**Tc00.1047053506239.30, Lectin, putative in Trypanosoma cruzi**

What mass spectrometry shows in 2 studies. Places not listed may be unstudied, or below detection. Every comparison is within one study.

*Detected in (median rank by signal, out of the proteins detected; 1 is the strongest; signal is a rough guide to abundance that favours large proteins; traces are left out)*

  amastigotes: rank 740 of 4700 (1 study)
  epimastigotes: rank 980 of 7500 (1 study)
  trypomastigotes: rank 730 of 3400 (1 study)
  cultured cells: rank 820 of 1900 (1 study)
  cultured cells: rank 1100 of 1900 (1 study)